# GAD2, Glutamate decarboxylase 2 in Macaca mulatta

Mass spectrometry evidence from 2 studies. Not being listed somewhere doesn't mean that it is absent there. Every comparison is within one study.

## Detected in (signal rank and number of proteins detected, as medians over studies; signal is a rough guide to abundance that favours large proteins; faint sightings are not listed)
  hypothalamus  #590 of 6100 (1 study)
  primary visual cortex  #380 of 1200 (1 study)
  frontal pole  #1000 of 6000 (1 study)
  supramarginal gyrus  #1100 of 6200 (1 study)
  hippocampus  #1100 of 5800 (1 study)
  superior temporal gyrus  #1200 of 6000 (1 study)
  entorhinal cortex  #660 of 1300 (1 study)
  dorsolateral prefrontal cortex  #720 of 1100 (1 study)